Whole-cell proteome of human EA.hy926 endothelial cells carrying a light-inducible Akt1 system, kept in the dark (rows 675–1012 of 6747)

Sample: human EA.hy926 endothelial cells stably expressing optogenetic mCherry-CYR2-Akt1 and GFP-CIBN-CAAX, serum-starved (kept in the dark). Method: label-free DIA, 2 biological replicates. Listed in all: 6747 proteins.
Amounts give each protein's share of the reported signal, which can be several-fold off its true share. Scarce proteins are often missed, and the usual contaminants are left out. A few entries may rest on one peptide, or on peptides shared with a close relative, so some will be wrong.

- RRBP1 (Ribosome-binding protein 1) — 280 ppm
- ACTR1A (Alpha-centractin) — 280 ppm
- CNBP (CCHC-type zinc finger nucleic acid binding protein) — 280 ppm
- NOP58 (Nucleolar protein 58) — 280 ppm
- CAPZA2 (F-actin-capping protein subunit alpha-2) — 270 ppm
- AKR1B10 (Aldo-keto reductase family 1 member B10) — 270 ppm
- ITGB1 (Integrin beta-1) — 270 ppm
- RTCB (RNA-splicing ligase RtcB homolog) — 270 ppm
- SMTNL2 (Smoothelin-like protein 2) — 270 ppm
- CTNND1 (Catenin delta-1) — 270 ppm
- SSRP1 (FACT complex subunit SSRP1) — 270 ppm
- PKN1 (Serine/threonine-protein kinase N1) — 270 ppm
- TXNL1 (Thioredoxin-like protein 1) — 270 ppm
- BSG (Basigin) — 270 ppm
- ARCN1 (Coatomer subunit delta) — 270 ppm
- NSF (Vesicle-fusing ATPase) — 270 ppm
- RPS15 (Small ribosomal subunit protein uS19) — 270 ppm
- SUCLG1 (Succinate--CoA ligase [ADP/GDP-forming] subunit alpha, mitochondrial) — 270 ppm
- AK2 (Adenylate kinase 2, mitochondrial) — 270 ppm
- ACAA2 (3-ketoacyl-CoA thiolase, mitochondrial) — 270 ppm
- C1orf167 (Uncharacterized protein C1orf167) — 270 ppm
- DDX17 (Probable ATP-dependent RNA helicase DDX17) — 270 ppm
- RUVBL2 (RuvB-like 2) — 270 ppm
- EIF4B (Eukaryotic translation initiation factor 4B) — 270 ppm
- SQOR (Sulfide:quinone oxidoreductase, mitochondrial) — 270 ppm
- CACYBP (Calcyclin-binding protein) — 270 ppm
- EIF3B (Eukaryotic translation initiation factor 3 subunit B) — 270 ppm
- HDGF (Hepatoma-derived growth factor) — 270 ppm
- SNU13 (NHP2-like protein 1) — 270 ppm
- CTTN (Src substrate cortactin) — 270 ppm
- VPS26A (Vacuolar protein sorting-associated protein 26A) — 270 ppm
- MBNL1 (Muscleblind-like protein 1) — 270 ppm
- ACTR3 (Actin-related protein 3) — 270 ppm
- GLS (Glutaminase kidney isoform, mitochondrial) — 270 ppm
- NT5E (5'-nucleotidase) — 270 ppm
- RPL29 (Large ribosomal subunit protein eL29) — 270 ppm
- SRRM2 (Serine/arginine repetitive matrix protein 2) — 270 ppm
- BOLA2 (BolA-like protein 2) — 270 ppm
- CTSC (Dipeptidyl peptidase 1) — 270 ppm
- CIRBP (Cold-inducible RNA-binding protein) — 270 ppm
- FKBP4 (Peptidyl-prolyl cis-trans isomerase FKBP4) — 270 ppm
- COPB2 (Coatomer subunit beta') — 270 ppm
- UGP2 (UTP--glucose-1-phosphate uridylyltransferase) — 270 ppm
- ATP6V1B2 (V-type proton ATPase subunit B, brain isoform) — 260 ppm
- EEF1DP3 (Putative elongation factor 1-delta-like protein) — 260 ppm
- GNB2 (Guanine nucleotide-binding protein G(I)/G(S)/G(T) subunit beta-2) — 260 ppm
- PDIA5 (Protein disulfide-isomerase A5) — 260 ppm
- PHPT1 (14 kDa phosphohistidine phosphatase) — 260 ppm
- EEA1 (Early endosome antigen 1) — 260 ppm
- MARS1 (Methionine--tRNA ligase, cytoplasmic) — 260 ppm
- RAP1A (Ras-related protein Rap-1A) — 260 ppm
- TSN (Translin) — 260 ppm
- MCM7 (DNA replication licensing factor MCM7) — 260 ppm
- NCEH1 (Neutral cholesterol ester hydrolase 1) — 260 ppm
- PSMB3 (Proteasome subunit beta type-3) — 260 ppm
- CHMP4B (Charged multivesicular body protein 4b) — 260 ppm
- HADHA (Trifunctional enzyme subunit alpha, mitochondrial) — 260 ppm
- MCM4 (DNA replication licensing factor MCM4) — 260 ppm
- ATP5F1C (ATP synthase F(1) complex subunit gamma, mitochondrial) — 260 ppm
- SP140L (Nuclear body protein SP140-like protein) — 260 ppm
- ALDH9A1 (4-trimethylaminobutyraldehyde dehydrogenase) — 260 ppm
- PSMD2 (26S proteasome non-ATPase regulatory subunit 2) — 260 ppm
- NDUFA4 (Cytochrome c oxidase subunit NDUFA4) — 260 ppm
- ACSL3 (Fatty acid CoA ligase Acsl3) — 260 ppm
- TRA2B (Transformer-2 protein homolog beta) — 260 ppm
- NIT2 (Omega-amidase NIT2) — 260 ppm
- YBX3 (Y-box-binding protein 3) — 260 ppm
- CPSF6 (Cleavage and polyadenylation specificity factor subunit 6) — 260 ppm
- GARS1 (Glycine--tRNA ligase) — 260 ppm
- KARS1 (Lysine--tRNA ligase) — 250 ppm
- RAB6A (Ras-related protein Rab-6A) — 250 ppm
- KIF5B (Kinesin-1 heavy chain) — 250 ppm
- CLIC4 (Chloride intracellular channel protein 4) — 250 ppm
- EIF2S3 (Eukaryotic translation initiation factor 2 subunit 3) — 250 ppm
- UQCRC2 (Cytochrome b-c1 complex subunit 2, mitochondrial) — 250 ppm
- LYPLA1 (Acyl-protein thioesterase 1) — 250 ppm
- SEC22B (Vesicle-trafficking protein SEC22b) — 250 ppm
- DYNLRB1 (Dynein light chain roadblock-type 1) — 250 ppm
- TMEM43 (Transmembrane protein 43) — 250 ppm
- PAICS (Bifunctional phosphoribosylaminoimidazole carboxylase/phosphoribosylaminoimidazole succinocarboxamide synthetase) — 250 ppm
- PQBP1 (Polyglutamine-binding protein 1) — 250 ppm
- TNPO1 (Transportin-1) — 250 ppm
- SAFB2 (Scaffold attachment factor B2) — 250 ppm
- SERPINE1 (Plasminogen activator inhibitor 1) — 250 ppm
- PSMB2 (Proteasome subunit beta type-2) — 250 ppm
- OTUB1 (Ubiquitin thioesterase OTUB1) — 250 ppm
- RBM8A (RNA-binding protein 8A) — 250 ppm
- TPT1 (Translationally-controlled tumor protein) — 250 ppm
- PSMA2 (Proteasome subunit alpha type-2) — 250 ppm
- KHDRBS1 (KH domain-containing, RNA-binding, signal transduction-associated protein 1) — 250 ppm
- ATP5ME (ATP synthase F(0) complex subunit e, mitochondrial) — 250 ppm
- RPA2 (Replication protein A 32 kDa subunit) — 250 ppm
- CHORDC1 (Cysteine and histidine-rich domain-containing protein 1) — 250 ppm
- PML (Protein PML) — 250 ppm
- TMEM123 (Porimin) — 250 ppm
- LIMS1 (LIM and senescent cell antigen-like-containing domain protein 1) — 250 ppm
- ALDH1A1 (Aldehyde dehydrogenase 1A1) — 250 ppm
- GLRX3 (Glutaredoxin-3) — 250 ppm
- CDC42 (Cell division control protein 42 homolog) — 250 ppm
- ABCF2 (ATP-binding cassette sub-family F member 2) — 250 ppm
- WDR77 (Methylosome protein WDR77) — 240 ppm
- PRMT5 (Protein arginine N-methyltransferase 5) — 240 ppm
- MCTS1 (Malignant T-cell-amplified sequence 1) — 240 ppm
- ARHGAP1 (Rho GTPase-activating protein 1) — 240 ppm
- DDX21 (Nucleolar RNA helicase 2) — 240 ppm
- RPL26 (Large ribosomal subunit protein uL24) — 240 ppm
- HNRNPUL1 (Heterogeneous nuclear ribonucleoprotein U-like protein 1) — 240 ppm
- GLO1 (Lactoylglutathione lyase) — 240 ppm
- JPT2 (Jupiter microtubule associated homolog 2) — 240 ppm
- IFI16 (Gamma-interferon-inducible protein 16) — 240 ppm
- TSPO (Translocator protein) — 240 ppm
- UBA2 (SUMO-activating enzyme subunit 2) — 240 ppm
- NUP93 (Nuclear pore complex protein Nup93) — 240 ppm
- ARPC4 (Actin-related protein 2/3 complex subunit 4) — 240 ppm
- CMPK1 (UMP-CMP kinase) — 240 ppm
- HDAC1 (Histone deacetylase 1) — 240 ppm
- CALD1 (Caldesmon) — 240 ppm
- EIF3E (Eukaryotic translation initiation factor 3 subunit E) — 240 ppm
- PGAM5 (Serine/threonine-protein phosphatase PGAM5, mitochondrial) — 240 ppm
- ARHGAP17 (Rho GTPase-activating protein 17) — 240 ppm
- PSME2 (Proteasome activator complex subunit 2) — 240 ppm
- MESD (LRP chaperone MESD) — 240 ppm
- GNPNAT1 (Glucosamine 6-phosphate N-acetyltransferase) — 240 ppm
- KPNA1 (Importin subunit alpha-5) — 240 ppm
- CLNS1A (Methylosome subunit pICln) — 240 ppm
- RAB5C (Ras-related protein Rab-5C) — 240 ppm
- ADH5 (Alcohol dehydrogenase class-3) — 230 ppm
- CYFIP1 (Cytoplasmic FMR1-interacting protein 1) — 230 ppm
- ATP5PD (ATP synthase peripheral stalk subunit d, mitochondrial) — 230 ppm
- UBE2M (NEDD8-conjugating enzyme Ubc12) — 230 ppm
- TRA2A (Transformer-2 protein homolog alpha) — 230 ppm
- USP14 (Ubiquitin carboxyl-terminal hydrolase 14) — 230 ppm
- GOT1 (Aspartate aminotransferase, cytoplasmic) — 230 ppm
- MRPL12 (Large ribosomal subunit protein bL12m) — 230 ppm
- COX4I1 (Cytochrome c oxidase subunit 4 isoform 1, mitochondrial) — 230 ppm
- ADISSP (Adipose-secreted signaling protein) — 230 ppm
- FH (Fumarate hydratase, mitochondrial) — 230 ppm
- EFEMP1 (EGF-containing fibulin-like extracellular matrix protein 1) — 230 ppm
- PGP (Glycerol-3-phosphate phosphatase) — 230 ppm
- SEPTIN2 (Septin-2) — 230 ppm
- KPNA6 (Importin subunit alpha-7) — 230 ppm
- UFD1 (Ubiquitin recognition factor in ER-associated degradation protein 1) — 230 ppm
- PDHB (Pyruvate dehydrogenase E1 component subunit beta, mitochondrial) — 230 ppm
- IGF2BP3 (Insulin-like growth factor 2 mRNA-binding protein 3) — 230 ppm
- RPRD1B (Regulation of nuclear pre-mRNA domain-containing protein 1B) — 230 ppm
- PROCR (Endothelial protein C receptor) — 230 ppm
- GSPT1 (Eukaryotic peptide chain release factor GTP-binding subunit ERF3A) — 230 ppm
- ECI2 (Enoyl-CoA delta isomerase 2) — 230 ppm
- ATP5MK (ATP synthase F(0) complex subunit k, mitochondrial) — 230 ppm
- COLGALT1 (Procollagen galactosyltransferase 1) — 230 ppm
- EZR (Ezrin) — 230 ppm
- PFDN2 (Prefoldin subunit 2) — 230 ppm
- PSMD8 (26S proteasome non-ATPase regulatory subunit 8) — 230 ppm
- UPF1 (Regulator of nonsense transcripts 1) — 230 ppm
- PFKL (ATP-dependent 6-phosphofructokinase, liver type) — 230 ppm
- ADA (Adenosine deaminase) — 230 ppm
- CSTB (Cystatin-B) — 230 ppm
- HEXIM1 (Protein HEXIM1) — 230 ppm
- ATP5PB (ATP synthase peripheral stalk subunit b, mitochondrial) — 230 ppm
- EIF2A (Eukaryotic translation initiation factor 2A) — 230 ppm
- VAPA (Vesicle-associated membrane protein-associated protein A) — 230 ppm
- IPO5 (Importin-5) — 230 ppm
- ACTR1B (Beta-centractin) — 230 ppm
- NUMA1 (Nuclear mitotic apparatus protein 1) — 230 ppm
- IARS2 (Isoleucine--tRNA ligase, mitochondrial) — 230 ppm
- CAPRIN1 (Caprin-1) — 220 ppm
- G3BP2 (Ras GTPase-activating protein-binding protein 2) — 220 ppm
- PRPS2 (Ribose-phosphate pyrophosphokinase 2) — 220 ppm
- COX6B1 (Cytochrome c oxidase subunit 6B1) — 220 ppm
- PRDX4 (Peroxiredoxin-4) — 220 ppm
- AKR7A2 (Aflatoxin B1 aldehyde reductase member 2) — 220 ppm
- MMRN2 (Multimerin-2) — 220 ppm
- PCYT1A (Choline-phosphate cytidylyltransferase A) — 220 ppm
- ASNS (Asparagine synthetase [glutamine-hydrolyzing]) — 220 ppm
- RCC1 (Regulator of chromosome condensation) — 220 ppm
- ERP44 (Endoplasmic reticulum resident protein 44) — 220 ppm
- EIF5B (Eukaryotic translation initiation factor 5B) — 220 ppm
- FUBP3 (Far upstream element-binding protein 3) — 220 ppm
- EIF3K (Eukaryotic translation initiation factor 3 subunit K) — 220 ppm
- PFKM (ATP-dependent 6-phosphofructokinase, muscle type) — 220 ppm
- CTPS1 (CTP synthase 1) — 220 ppm
- HCLS1 (Hematopoietic lineage cell-specific protein) — 220 ppm
- DDX39A (ATP-dependent RNA helicase DDX39A) — 220 ppm
- CAPN1 (Calpain-1 catalytic subunit) — 220 ppm
- ADK (Adenosine kinase) — 220 ppm
- YARS1 (Tyrosine--tRNA ligase, cytoplasmic) — 220 ppm
- PRPS1 (Ribose-phosphate pyrophosphokinase 1) — 220 ppm
- TRIP10 (Cdc42-interacting protein 4) — 220 ppm
- DTYMK (Thymidylate kinase) — 220 ppm
- CTNNB1 (Catenin beta-1) — 220 ppm
- SF3B6 (Splicing factor 3B subunit 6) — 220 ppm
- APRT (Adenine phosphoribosyltransferase) — 220 ppm
- ACP1 (Low molecular weight phosphotyrosine protein phosphatase) — 220 ppm
- PCBD1 (Pterin-4-alpha-carbinolamine dehydratase) — 220 ppm
- PSMA3 (Proteasome subunit alpha type-3) — 220 ppm
- CTSA (Lysosomal protective protein) — 210 ppm
- SRSF5 (Serine/arginine-rich splicing factor 5) — 210 ppm
- NAA15 (N-alpha-acetyltransferase 15, NatA auxiliary subunit) — 210 ppm
- SEPTIN7 (Septin-7) — 210 ppm
- NUCKS1 (Nuclear ubiquitous casein and cyclin-dependent kinase substrate 1) — 210 ppm
- RPL24 (Large ribosomal subunit protein eL24) — 210 ppm
- CBX3 (Chromobox protein homolog 3) — 210 ppm
- PDLIM7 (PDZ and LIM domain protein 7) — 210 ppm
- FARSA (Phenylalanine--tRNA ligase alpha subunit) — 210 ppm
- NUDT5 (ADP-sugar pyrophosphatase) — 210 ppm
- GNPDA1 (Glucosamine-6-phosphate deaminase 1) — 210 ppm
- SUCLG2 (Succinate--CoA ligase [GDP-forming] subunit beta, mitochondrial) — 210 ppm
- TXNDC12 (Thioredoxin domain-containing protein 12) — 210 ppm
- XPO1 (Exportin-1) — 210 ppm
- TIMM9 (Mitochondrial import inner membrane translocase subunit Tim9) — 210 ppm
- PSMD3 (26S proteasome non-ATPase regulatory subunit 3) — 210 ppm
- AK3 (GTP:AMP phosphotransferase AK3, mitochondrial) — 210 ppm
- AIP (AH receptor-interacting protein) — 210 ppm
- IMMT (MICOS complex subunit MIC60) — 210 ppm
- PRPF40A (Pre-mRNA-processing factor 40 homolog A) — 210 ppm
- DLAT (Dihydrolipoyllysine-residue acetyltransferase component of pyruvate dehydrogenase complex, mitochondrial) — 210 ppm
- ANAPC4 (Anaphase-promoting complex subunit 4) — 210 ppm
- HNRNPH3 (Heterogeneous nuclear ribonucleoprotein H3) — 210 ppm
- PDCD5 (Programmed cell death protein 5) — 210 ppm
- GSR (Glutathione reductase, mitochondrial) — 210 ppm
- HEBP1 (Heme-binding protein 1) — 210 ppm
- MAPK10 (Mitogen-activated protein kinase 10) — 210 ppm
- CD9 (CD9 antigen) — 210 ppm
- RPS24 (Small ribosomal subunit protein eS24) — 210 ppm
- PPP2CA (Serine/threonine-protein phosphatase 2A catalytic subunit alpha isoform) — 210 ppm
- ADRM1 (Proteasomal ubiquitin receptor ADRM1) — 210 ppm
- EIF3F (Eukaryotic translation initiation factor 3 subunit F) — 210 ppm
- STT3B (Dolichyl-diphosphooligosaccharide--protein glycosyltransferase subunit STT3B) — 210 ppm
- HSP90AB4P (Putative heat shock protein HSP 90-beta 4) — 210 ppm
- MTCH2 (Mitochondrial carrier homolog 2) — 210 ppm
- BTF3 (Transcription factor BTF3) — 210 ppm
- ANXA11 (Annexin A11) — 200 ppm
- PSMD13 (26S proteasome non-ATPase regulatory subunit 13) — 200 ppm
- PSMB4 (Proteasome subunit beta type-4) — 200 ppm
- CSRP1 (Cysteine and glycine-rich protein 1) — 200 ppm
- QARS1 (Glutamine--tRNA ligase) — 200 ppm
- STRAP (Serine-threonine kinase receptor-associated protein) — 200 ppm
- NDUFS3 (NADH dehydrogenase [ubiquinone] iron-sulfur protein 3, mitochondrial) — 200 ppm
- ACTBL2 (Beta-actin-like protein 2) — 200 ppm
- EIF3D (Eukaryotic translation initiation factor 3 subunit D) — 200 ppm
- FKBP9 (Peptidyl-prolyl cis-trans isomerase FKBP9) — 200 ppm
- MGST2 (Microsomal glutathione S-transferase 2) — 200 ppm
- GALK1 (Galactokinase) — 200 ppm
- DAZAP1 (DAZ-associated protein 1) — 200 ppm
- PPM1F (Protein phosphatase 1F) — 200 ppm
- RBM12 (RNA-binding protein 12) — 200 ppm
- PRPF6 (Pre-mRNA-processing factor 6) — 200 ppm
- COPE (Coatomer subunit epsilon) — 200 ppm
- SNW1 (SNW domain-containing protein 1) — 200 ppm
- FARSB (Phenylalanine--tRNA ligase beta subunit) — 200 ppm
- DBN1 (Drebrin) — 200 ppm
- ALDH18A1 (Delta-1-pyrroline-5-carboxylate synthase) — 200 ppm
- SPR (Sepiapterin reductase) — 200 ppm
- DNM2 (Dynamin-2) — 200 ppm
- TMED10 (Transmembrane emp24 domain-containing protein 10) — 200 ppm
- ESYT1 (Extended synaptotagmin-1) — 200 ppm
- SNRPA (U1 small nuclear ribonucleoprotein A) — 200 ppm
- HTATIP2 (Protein HTATIP2) — 200 ppm
- RBX1 (E3 ubiquitin-protein ligase RBX1) — 200 ppm
- SNRNP200 (U5 small nuclear ribonucleoprotein 200 kDa helicase) — 200 ppm
- RRM1 (Ribonucleoside-diphosphate reductase large subunit) — 200 ppm
- EIF3I (Eukaryotic translation initiation factor 3 subunit I) — 200 ppm
- ATXN2L (Ataxin-2-like protein) — 200 ppm
- ECE1 (Endothelin-converting enzyme 1) — 200 ppm
- MYO1C (Unconventional myosin-Ic) — 200 ppm
- UBXN1 (UBX domain-containing protein 1) — 200 ppm
- ATIC (Bifunctional purine biosynthesis protein ATIC) — 200 ppm
- TCEA1 (Transcription elongation factor A protein 1) — 200 ppm
- GMPR2 (GMP reductase 2) — 200 ppm
- CAST (Calpastatin) — 200 ppm
- ADPRS (ADP-ribosylhydrolase ARH3) — 200 ppm
- ERAP1 (Endoplasmic reticulum aminopeptidase 1) — 200 ppm
- PSPC1 (Paraspeckle component 1) — 200 ppm
- TCOF1 (Treacle protein) — 200 ppm
- PSMD4 (26S proteasome non-ATPase regulatory subunit 4) — 200 ppm
- MTPN (Myotrophin) — 190 ppm
- SWAP70 (Switch-associated protein 70) — 190 ppm
- DARS2 (Aspartate--tRNA ligase, mitochondrial) — 190 ppm
- PCMT1 (Protein-L-isoaspartate(D-aspartate) O-methyltransferase) — 190 ppm
- RPL36A (Large ribosomal subunit protein eL42) — 190 ppm
- TOMM34 (Mitochondrial import receptor subunit TOM34) — 190 ppm
- SEC31A (Protein transport protein Sec31A) — 190 ppm
- RPL39/RPL39P5 (Large ribosomal subunit protein eL39) — 190 ppm
- PLPBP (Pyridoxal phosphate homeostasis protein) — 190 ppm
- YLPM1 (YLP motif-containing protein 1) — 190 ppm
- H1-5 (Histone H1.5) — 190 ppm
- KPNA4 (Importin subunit alpha-3) — 190 ppm
- GFM1 (Elongation factor G, mitochondrial) — 190 ppm
- MAP1S (Microtubule-associated protein 1S) — 190 ppm
- TMX1 (Thioredoxin-related transmembrane protein 1) — 190 ppm
- PRKAR1A (cAMP-dependent protein kinase type I-alpha regulatory subunit) — 190 ppm
- U2AF1 (Splicing factor U2AF 35 kDa subunit) — 190 ppm
- RNPS1 (RNA-binding protein with serine-rich domain 1) — 190 ppm
- HPRT1 (Hypoxanthine-guanine phosphoribosyltransferase) — 190 ppm
- NDUFS1 (NADH-ubiquinone oxidoreductase 75 kDa subunit, mitochondrial) — 190 ppm
- LSM12 (Protein LSM12) — 190 ppm
- GALE (UDP-glucose 4-epimerase) — 190 ppm
- ACIN1 (Apoptotic chromatin condensation inducer in the nucleus) — 190 ppm
- AP1G1 (AP-1 complex subunit gamma-1) — 190 ppm
- EDF1 (Endothelial differentiation-related factor 1) — 190 ppm
- HSD17B10 (3-hydroxyacyl-CoA dehydrogenase type-2) — 190 ppm
- KPNA2 (Importin subunit alpha-1) — 190 ppm
- TSFM (Elongation factor Ts, mitochondrial) — 190 ppm
- ITPA (Inosine triphosphate pyrophosphatase) — 190 ppm
- LMAN2 (Vesicular integral-membrane protein VIP36) — 190 ppm
- TIA1 (Cytotoxic granule associated RNA binding protein TIA1) — 190 ppm
- RCC2 (Protein RCC2) — 190 ppm
- SBDS (Ribosome maturation protein SBDS) — 190 ppm
- PRRC2C (Protein PRRC2C) — 190 ppm
- CDK2 (Cyclin-dependent kinase 2) — 190 ppm
- LTA4H (Leukotriene A-4 hydrolase) — 190 ppm
- VPS29 (Vacuolar protein sorting-associated protein 29) — 190 ppm
- IGF2BP1 (Insulin-like growth factor 2 mRNA-binding protein 1) — 190 ppm
- PRPF8 (Pre-mRNA-processing-splicing factor 8) — 190 ppm
- PECAM1 (Platelet endothelial cell adhesion molecule) — 190 ppm
- NUDCD2 (NudC domain-containing protein 2) — 190 ppm
- DPP3 (Dipeptidyl peptidase 3) — 190 ppm
- SNRPD1 (Small nuclear ribonucleoprotein Sm D1) — 190 ppm
- RPL34 (Large ribosomal subunit protein eL34) — 190 ppm
- STAT1 (Signal transducer and activator of transcription 1-alpha/beta) — 190 ppm
- HCFC1 (Host cell factor 1) — 180 ppm
- RHOA (Transforming protein RhoA) — 180 ppm
- ELAPOR1 (Endosome/lysosome-associated apoptosis and autophagy regulator 1) — 180 ppm
- HEXB (Beta-hexosaminidase subunit beta) — 180 ppm
- ATOX1 (Copper transport protein ATOX1) — 180 ppm
- PSMD12 (26S proteasome non-ATPase regulatory subunit 12) — 180 ppm
- DEK (Protein DEK) — 180 ppm
- SLC25A24 (Mitochondrial adenyl nucleotide antiporter SLC25A24) — 180 ppm
- NDUFV2 (NADH dehydrogenase [ubiquinone] flavoprotein 2, mitochondrial) — 180 ppm
- ADAR (Double-stranded RNA-specific adenosine deaminase) — 180 ppm
- PPP1R12A (Protein phosphatase 1 regulatory subunit 12A) — 180 ppm
- DAD1 (Dolichyl-diphosphooligosaccharide--protein glycosyltransferase subunit DAD1) — 180 ppm
- SRRT (Serrate RNA effector molecule homolog) — 180 ppm
- DYNC1LI1 (Cytoplasmic dynein 1 light intermediate chain 1) — 180 ppm
- WARS1 (Tryptophan--tRNA ligase, cytoplasmic) — 180 ppm
- DYNC1I2 (Cytoplasmic dynein 1 intermediate chain 2) — 180 ppm
- RBM25 (RNA-binding protein 25) — 180 ppm
- TOMM40 (Mitochondrial import receptor subunit TOM40 homolog) — 180 ppm